== Bacteroides thetaiotaomicron BT_4336, Thioredoxin reductase (EC 1.8.1.9) [Q89ZP0] ==

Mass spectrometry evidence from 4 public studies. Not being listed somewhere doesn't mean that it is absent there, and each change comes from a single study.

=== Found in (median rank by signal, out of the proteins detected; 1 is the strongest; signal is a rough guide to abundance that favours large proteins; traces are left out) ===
cultured cells — rank 270 of 1900 (4 studies, 180 to 510)
cultured cells (Bacteroides thetaiotaomicron with Agathobacter rectalis) — rank 470 of 2000 (1 study)

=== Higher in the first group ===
BT1221 (G6PDH) deletion vs wild type, in whole cells of Bacteroides thetaiotaomicron VPI-5482: 2.6× (n=6)
rokA (glucokinase) deletion vs wild type, in whole cells of Bacteroides thetaiotaomicron VPI-5482: 2.9× (n=5)
rokA deletion in ppGpp0 background vs ppGpp0 alone, in whole cells of Bacteroides thetaiotaomicron VPI-5482: 1.7× (n=6)

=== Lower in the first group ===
ppGpp0 in rokA deletion vs rokA deletion alone, in whole cells of Bacteroides thetaiotaomicron VPI-5482: 2.1× (n=5)